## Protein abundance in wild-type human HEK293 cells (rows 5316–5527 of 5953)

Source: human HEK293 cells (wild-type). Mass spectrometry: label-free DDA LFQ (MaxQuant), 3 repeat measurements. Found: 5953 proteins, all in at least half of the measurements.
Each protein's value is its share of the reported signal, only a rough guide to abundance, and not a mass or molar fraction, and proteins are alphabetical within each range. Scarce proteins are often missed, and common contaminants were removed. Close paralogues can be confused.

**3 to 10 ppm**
{"Gene": "ABHD17B", "Protein": "Alpha/beta hydrolase domain-containing protein 17B"}
{"Gene": "ABRAXAS1", "Protein": "BRCA1-A complex subunit Abraxas 1"}
{"Gene": "ACTR8", "Protein": "Actin-related protein 8"}
{"Gene": "ADAM9", "Protein": "Disintegrin and metalloproteinase domain-containing protein 9"}
{"Gene": "AFG1L", "Protein": "AFG1-like ATPase"}
{"Gene": "AKT3", "Protein": "RAC-gamma serine/threonine-protein kinase"}
{"Gene": "ALG11", "Protein": "GDP-Man:Man(3)GlcNAc(2)-PP-Dol alpha-1,2-mannosyltransferase"}
{"Gene": "AP3S2", "Protein": "AP-3 complex subunit sigma-2"}
{"Gene": "APOBEC3B", "Protein": "DNA dC->dU-editing enzyme APOBEC-3B"}
{"Gene": "ARFGEF2", "Protein": "Brefeldin A-inhibited guanine nucleotide-exchange protein 2"}
{"Gene": "ASL", "Protein": "Argininosuccinate lyase"}
{"Gene": "ASMTL", "Protein": "Probable bifunctional dTTP/UTP pyrophosphatase/methyltransferase protein"}
{"Gene": "ASRGL1", "Protein": "Isoaspartyl peptidase/L-asparaginase"}
{"Gene": "ATL1", "Protein": "Atlastin-1"}
{"Gene": "ATXN3", "Protein": "Ataxin-3"}
{"Gene": "B3GALT6", "Protein": "Beta-1,3-galactosyltransferase 6"}
{"Gene": "B4GALT1", "Protein": "Beta-1,4-galactosyltransferase 1"}
{"Gene": "BCL11A", "Protein": "BCL11 transcription factor A"}
{"Gene": "BCL7C", "Protein": "B-cell CLL/lymphoma 7 protein family member C"}
{"Gene": "BCORL1", "Protein": "BCL-6 corepressor-like protein 1"}
{"Gene": "BLTP2", "Protein": "Bridge-like lipid transfer protein family member 2"}
{"Gene": "BMPR1A", "Protein": "Bone morphogenetic protein receptor type-1A"}
{"Gene": "BNIP2/ATCAY", "Protein": "BCL2/adenovirus E1B 19 kDa protein-interacting protein 2"}
{"Gene": "BOD1L1", "Protein": "Biorientation of chromosomes in cell division protein 1-like 1"}
{"Gene": "BRPF3", "Protein": "Bromodomain and PHD finger-containing protein 3"}
{"Gene": "C18orf21", "Protein": "UPF0711 protein C18orf21"}
{"Gene": "C2CD2", "Protein": "C2 domain-containing protein 2"}
{"Gene": "CACUL1", "Protein": "CDK2-associated and cullin domain-containing protein 1"}
{"Gene": "CASP6", "Protein": "Caspase-6"}
{"Gene": "CC2D1B", "Protein": "Coiled-coil and C2 domain-containing protein 1B"}
{"Gene": "CCPG1", "Protein": "Cell cycle progression protein 1"}
{"Gene": "CEP135", "Protein": "Centrosomal protein of 135 kDa"}
{"Gene": "CEP85", "Protein": "Centrosomal protein of 85 kDa"}
{"Gene": "CERS4", "Protein": "Ceramide synthase 4"}
{"Gene": "CHTF18", "Protein": "Chromosome transmission fidelity protein 18 homolog"}
{"Gene": "CHURC1", "Protein": "Protein Churchill"}
{"Gene": "CINP", "Protein": "Cyclin-dependent kinase 2-interacting protein"}
{"Gene": "CLK4", "Protein": "Dual specificity protein kinase CLK4"}
{"Gene": "CLYBL", "Protein": "Citramalyl-CoA lyase, mitochondrial"}
{"Gene": "CNEP1R1", "Protein": "Nuclear envelope phosphatase-regulatory subunit 1"}
{"Gene": "CNN2", "Protein": "Calponin-2"}
{"Gene": "CNNM1", "Protein": "Metal transporter CNNM1"}
{"Gene": "CNNM4", "Protein": "Metal transporter CNNM4"}
{"Gene": "COG8", "Protein": "Conserved oligomeric Golgi complex subunit 8"}
{"Gene": "COL4A1", "Protein": "Collagen alpha-1(IV) chain"}
{"Gene": "CPNE2", "Protein": "Copine-2"}
{"Gene": "CSRP1", "Protein": "Cysteine and glycine-rich protein 1"}
{"Gene": "CTDP1", "Protein": "RNA polymerase II subunit A C-terminal domain phosphatase"}
{"Gene": "CUL7", "Protein": "Cullin-7"}
{"Gene": "CXorf38", "Protein": "Uncharacterized protein CXorf38"}
{"Gene": "DCLK1", "Protein": "Serine/threonine-protein kinase DCLK1"}
{"Gene": "DCTD", "Protein": "Deoxycytidylate deaminase"}
{"Gene": "DIPK2A", "Protein": "Divergent protein kinase domain 2A"}
{"Gene": "DNAJC13", "Protein": "DnaJ homolog subfamily C member 13"}
{"Gene": "DOCK4", "Protein": "Dedicator of cytokinesis protein 4"}
{"Gene": "DOP1B", "Protein": "Protein DOP1B"}
{"Gene": "DSCC1", "Protein": "Sister chromatid cohesion protein DCC1"}
{"Gene": "DSN1", "Protein": "Kinetochore-associated protein DSN1 homolog"}
{"Gene": "DTNB", "Protein": "Dystrobrevin beta"}
{"Gene": "DVL3", "Protein": "Segment polarity protein dishevelled homolog DVL-3"}
{"Gene": "DYNC2H1", "Protein": "Cytoplasmic dynein 2 heavy chain 1"}
{"Gene": "E2F6", "Protein": "Transcription factor E2F6"}
{"Gene": "EFR3B", "Protein": "Protein EFR3 homolog B"}
{"Gene": "EMB", "Protein": "Embigin"}
{"Gene": "ESPL1", "Protein": "Separin"}
{"Gene": "EXTL2", "Protein": "Exostosin-like 2"}
{"Gene": "EZH1", "Protein": "Histone-lysine N-methyltransferase EZH1"}
{"Gene": "FAM171A2", "Protein": "Protein FAM171A2"}
{"Gene": "FAM3A", "Protein": "Protein FAM3A"}
{"Gene": "FBXL18", "Protein": "F-box/LRR-repeat protein 18"}
{"Gene": "FEZ2", "Protein": "Fasciculation and elongation protein zeta-2"}
{"Gene": "FHIP2A", "Protein": "FHF complex subunit HOOK interacting protein 2A"}
{"Gene": "FKBP15", "Protein": "FK506-binding protein 15"}
{"Gene": "FNBP1", "Protein": "Formin-binding protein 1"}
{"Gene": "FOXO3", "Protein": "Forkhead box protein O3"}
{"Gene": "GK/GK3", "Protein": "Glycerol kinase"}
{"Gene": "GLCCI1", "Protein": "Glucocorticoid-induced transcript 1 protein"}
{"Gene": "GTF2H1", "Protein": "General transcription factor IIH subunit 1"}
{"Gene": "GTSE1", "Protein": "G2 and S phase-expressed protein 1"}
{"Gene": "HEATR5A", "Protein": "HEAT repeat-containing protein 5A"}
{"Gene": "HERC5", "Protein": "E3 ISG15--protein ligase HERC5"}
{"Gene": "HOXA10", "Protein": "Homeobox protein Hox-A10"}
{"Gene": "HOXA13", "Protein": "Homeobox protein Hox-A13"}
{"Gene": "HOXD11", "Protein": "Homeobox protein Hox-D11"}
{"Gene": "HOXD13", "Protein": "Homeobox protein Hox-D13"}
{"Gene": "HYCC1", "Protein": "Hyccin"}
{"Gene": "IFT74", "Protein": "Intraflagellar transport protein 74 homolog"}
{"Gene": "IGFBP2", "Protein": "Insulin-like growth factor-binding protein 2"}
{"Gene": "INO80C", "Protein": "INO80 complex subunit C"}
{"Gene": "INO80E", "Protein": "INO80 complex subunit E"}
{"Gene": "INPP5K", "Protein": "Inositol polyphosphate 5-phosphatase K"}
{"Gene": "IRF3", "Protein": "Interferon regulatory factor 3"}
{"Gene": "KCNK1", "Protein": "Potassium channel subfamily K member 1"}
{"Gene": "KCTD5", "Protein": "BTB/POZ domain-containing protein KCTD5"}
{"Gene": "KDM5A", "Protein": "Lysine-specific demethylase 5A"}
{"Gene": "KIF13A", "Protein": "Kinesin-like protein KIF13A"}
{"Gene": "KLHL11", "Protein": "Kelch-like protein 11"}
{"Gene": "LRCH3", "Protein": "DISP complex protein LRCH3"}
{"Gene": "LRRC8D", "Protein": "Volume-regulated anion channel subunit LRRC8D"}
{"Gene": "MANBA", "Protein": "Beta-mannosidase"}
{"Gene": "MARK3", "Protein": "MAP/microtubule affinity-regulating kinase 3"}
{"Gene": "MARVELD2", "Protein": "MARVEL domain-containing protein 2"}
{"Gene": "MASTL", "Protein": "Serine/threonine-protein kinase greatwall"}
{"Gene": "MAU2", "Protein": "MAU2 chromatid cohesion factor homolog"}
{"Gene": "MCM3AP", "Protein": "Germinal-center associated nuclear protein"}
{"Gene": "MED11", "Protein": "Mediator of RNA polymerase II transcription subunit 11"}
{"Gene": "MED14", "Protein": "Mediator of RNA polymerase II transcription subunit 14"}
{"Gene": "MIER1", "Protein": "Mesoderm induction early response protein 1"}
{"Gene": "MMS22L", "Protein": "Protein MMS22-like"}
{"Gene": "MRM2", "Protein": "rRNA methyltransferase 2, mitochondrial"}
{"Gene": "MTO1", "Protein": "5-taurinomethyluridine-[tRNA] synthase subunit MTO1, mitochondrial"}
{"Gene": "MVB12A", "Protein": "Multivesicular body subunit 12A"}
{"Gene": "NAGLU", "Protein": "Alpha-N-acetylglucosaminidase"}
{"Gene": "NBEA", "Protein": "Neurobeachin"}
{"Gene": "NCKIPSD", "Protein": "NCK-interacting protein with SH3 domain"}
{"Gene": "NCOA7", "Protein": "Nuclear receptor coactivator 7"}
{"Gene": "NQO2", "Protein": "Ribosyldihydronicotinamide dehydrogenase [quinone]"}
{"Gene": "NR2F6", "Protein": "Nuclear receptor subfamily 2 group F member 6"}
{"Gene": "NRDE2", "Protein": "Nuclear exosome regulator NRDE2"}
{"Gene": "OCC1", "Protein": "Overexpressed in colon carcinoma 1 protein"}
{"Gene": "OGFOD3", "Protein": "2-oxoglutarate and iron-dependent oxygenase domain-containing protein 3"}
{"Gene": "ORC1", "Protein": "Origin recognition complex subunit 1"}
{"Gene": "PACS1", "Protein": "Phosphofurin acidic cluster sorting protein 1"}
{"Gene": "PALM2AKAP2", "Protein": "PALM2-AKAP2 fusion protein"}
{"Gene": "PATJ", "Protein": "InaD-like protein"}
{"Gene": "PBX1", "Protein": "Pre-B-cell leukemia transcription factor 1"}
{"Gene": "PDE5A", "Protein": "cGMP-specific 3',5'-cyclic phosphodiesterase"}
{"Gene": "PEX12", "Protein": "Peroxisome assembly protein 12"}
{"Gene": "PHAF1", "Protein": "Phagosome assembly factor 1"}
{"Gene": "PHF23", "Protein": "PHD finger protein 23"}
{"Gene": "PHYH", "Protein": "Phytanoyl-CoA dioxygenase, peroxisomal"}
{"Gene": "PIGN", "Protein": "GPI ethanolamine phosphate transferase 1"}
{"Gene": "PLA2G15", "Protein": "Lysosomal phospholipase A and acyltransferase"}
{"Gene": "PLEKHA1", "Protein": "Pleckstrin homology domain-containing family A member 1"}
{"Gene": "POM121", "Protein": "Nuclear envelope pore membrane protein POM 121"}
{"Gene": "POU3F2", "Protein": "POU domain, class 3, transcription factor 2"}
{"Gene": "PPM1E", "Protein": "Protein phosphatase 1E"}
{"Gene": "PPP1R21", "Protein": "Protein phosphatase 1 regulatory subunit 21"}
{"Gene": "PRKCD", "Protein": "Protein kinase C delta type"}
{"Gene": "PRKD1", "Protein": "Serine/threonine-protein kinase D1"}
{"Gene": "PRPF39", "Protein": "Pre-mRNA-processing factor 39"}
{"Gene": "PTPN13", "Protein": "Tyrosine-protein phosphatase non-receptor type 13"}
{"Gene": "PTS", "Protein": "6-pyruvoyl tetrahydrobiopterin synthase"}
{"Gene": "QSOX1", "Protein": "Sulfhydryl oxidase 1"}
{"Gene": "RAB3B", "Protein": "Ras-related protein Rab-3B"}
{"Gene": "RAMAC", "Protein": "RNA guanine-N7 methyltransferase activating subunit"}
{"Gene": "RAPGEF6", "Protein": "Rap guanine nucleotide exchange factor 6"}
{"Gene": "RARS2", "Protein": "Probable arginine--tRNA ligase, mitochondrial"}
{"Gene": "RCOR3", "Protein": "REST corepressor 3"}
{"Gene": "RNF113A", "Protein": "E3 ubiquitin-protein ligase RNF113A"}
{"Gene": "RNF121", "Protein": "E3 ubiquitin ligase RNF121"}
{"Gene": "RNF7", "Protein": "RING-box protein 2"}
{"Gene": "ROR2", "Protein": "Tyrosine-protein kinase transmembrane receptor ROR2"}
{"Gene": "RP9", "Protein": "Retinitis pigmentosa 9 protein"}
{"Gene": "SAC3D1", "Protein": "SAC3 domain-containing protein 1"}
{"Gene": "SAT2", "Protein": "Thialysine N-epsilon-acetyltransferase"}
{"Gene": "SCML1", "Protein": "Sex comb on midleg-like protein 1"}
{"Gene": "SDSL", "Protein": "Serine dehydratase-like"}
{"Gene": "SENP2", "Protein": "Sentrin-specific protease 2"}
{"Gene": "SH3GL2", "Protein": "Endophilin-A1"}
{"Gene": "SLC12A6", "Protein": "Solute carrier family 12 member 6"}
{"Gene": "SLC25A20", "Protein": "Mitochondrial carnitine/acylcarnitine carrier protein"}
{"Gene": "SLC25A32", "Protein": "Solute carrier family 25 member 32"}
{"Gene": "SLC7A6OS", "Protein": "Probable RNA polymerase II nuclear localization protein SLC7A6OS"}
{"Gene": "SORL1", "Protein": "Sortilin-related receptor"}
{"Gene": "SPAG1", "Protein": "Sperm-associated antigen 1"}
{"Gene": "SPECC1", "Protein": "Cytospin-B"}
{"Gene": "SPINT1", "Protein": "Kunitz-type protease inhibitor 1"}
{"Gene": "SPIRE1", "Protein": "Protein spire homolog 1"}
{"Gene": "SQOR", "Protein": "Sulfide:quinone oxidoreductase, mitochondrial"}
{"Gene": "STBD1", "Protein": "Starch-binding domain-containing protein 1"}
{"Gene": "STK11IP", "Protein": "Serine/threonine-protein kinase 11-interacting protein"}
{"Gene": "SUOX", "Protein": "Sulfite oxidase, mitochondrial"}
{"Gene": "TAF6L", "Protein": "TAF6-like RNA polymerase II p300/CBP-associated factor-associated factor 65 kDa subunit 6L"}
{"Gene": "TATDN3", "Protein": "Deoxyribonuclease TATDN3"}
{"Gene": "TBC1D17", "Protein": "TBC1 domain family member 17"}
{"Gene": "TCP11L1", "Protein": "T-complex protein 11-like protein 1"}
{"Gene": "TDP2", "Protein": "Tyrosyl-DNA phosphodiesterase 2"}
{"Gene": "TDRD7", "Protein": "Tudor domain-containing protein 7"}
{"Gene": "TEAD1", "Protein": "Transcriptional enhancer factor TEF-1"}
{"Gene": "TFE3", "Protein": "Transcription factor E3"}
{"Gene": "TGFBR1", "Protein": "TGF-beta receptor type-1"}
{"Gene": "TMEM87B", "Protein": "Transmembrane protein 87B"}
{"Gene": "TONSL", "Protein": "Tonsoku-like protein"}
{"Gene": "TPRG1L", "Protein": "Tumor protein p63-regulated gene 1-like protein"}
{"Gene": "TRIP10", "Protein": "Cdc42-interacting protein 4"}
{"Gene": "TSEN34", "Protein": "tRNA-splicing endonuclease subunit Sen34"}
{"Gene": "TTC5", "Protein": "Tetratricopeptide repeat protein 5"}
{"Gene": "TTI1", "Protein": "TELO2-interacting protein 1 homolog"}
{"Gene": "TUSC1", "Protein": "Tumor suppressor candidate gene 1 protein"}
{"Gene": "TVP23C", "Protein": "Golgi apparatus membrane protein TVP23 homolog C"}
{"Gene": "TWNK", "Protein": "Twinkle mtDNA helicase"}
{"Gene": "UBIAD1", "Protein": "UbiA prenyltransferase domain-containing protein 1"}
{"Gene": "UBTD2", "Protein": "Ubiquitin domain-containing protein 2"}
{"Gene": "UGGT2", "Protein": "UDP-glucose:glycoprotein glucosyltransferase 2"}
{"Gene": "UXS1", "Protein": "UDP-glucuronic acid decarboxylase 1"}
{"Gene": "VPS13C", "Protein": "Intermembrane lipid transfer protein VPS13C"}
{"Gene": "WBP4", "Protein": "WW domain-binding protein 4"}
{"Gene": "WDR13", "Protein": "WD repeat-containing protein 13"}
{"Gene": "WDR91", "Protein": "WD repeat-containing protein 91"}
{"Gene": "XPR1", "Protein": "Solute carrier family 53 member 1"}
{"Gene": "ZBTB10", "Protein": "Zinc finger and BTB domain-containing protein 10"}
{"Gene": "ZBTB2", "Protein": "Zinc finger and BTB domain-containing protein 2"}
{"Gene": "ZBTB21", "Protein": "Zinc finger and BTB domain-containing protein 21"}
{"Gene": "ZCRB1", "Protein": "Zinc finger CCHC-type and RNA-binding motif-containing protein 1"}
{"Gene": "ZDBF2", "Protein": "DBF4-type zinc finger-containing protein 2"}
{"Gene": "ZNF330", "Protein": "Zinc finger protein 330"}
{"Gene": "ZNF362", "Protein": "Zinc finger protein 362"}
{"Gene": "ZNF460", "Protein": "Zinc finger protein 460"}
{"Gene": "ZNF48", "Protein": "Zinc finger protein 48"}
{"Gene": "ZNF777", "Protein": "Zinc finger protein 777"}
{"Gene": "ZWINT", "Protein": "Outer kinetochore KNL1 complex subunit ZWINT"}